## Vacuolar import and degradation protein 27 (vid27), Schizosaccharomyces pombe [Q1MTR3]

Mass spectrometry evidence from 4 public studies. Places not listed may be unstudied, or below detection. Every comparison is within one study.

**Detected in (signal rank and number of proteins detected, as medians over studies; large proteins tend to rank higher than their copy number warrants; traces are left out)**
- cultured cells — rank 1500 of 2400 (3 studies, 880 to 1500)

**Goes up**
- thiamine (3 h, slp1 repression) vs no thiamine (3 h), in fission yeast p41-nmt1:slp1 cells grown in EMM: 1.6x (n=4)
- thiamine (4 h, slp1 repression) vs 0 h, in fission yeast p41-nmt1:slp1 cells grown in EMM: 2.4x (n=4)
- thiamine (5 h, slp1 repression) vs 0 h, in fission yeast p41-nmt1:slp1 cells grown in EMM: 2.8x (n=4)
- thiamine (6 h, slp1 repression) vs 0 h, in fission yeast p41-nmt1:slp1 cells grown in EMM: 3.2x (n=4)
- phosphate-free medium for 4 h vs before starvation, in Schizosaccharomyces pombe whole-cell lysates: 1.4x
- phosphate-free medium for 8 h vs before starvation, in Schizosaccharomyces pombe whole-cell lysates: 1.6x
- phosphate-free medium for 12 h vs before starvation, in Schizosaccharomyces pombe whole-cell lysates: 1.6x
- phosphate-free medium for 24 h vs before starvation, in Schizosaccharomyces pombe whole-cell lysates: 1.4x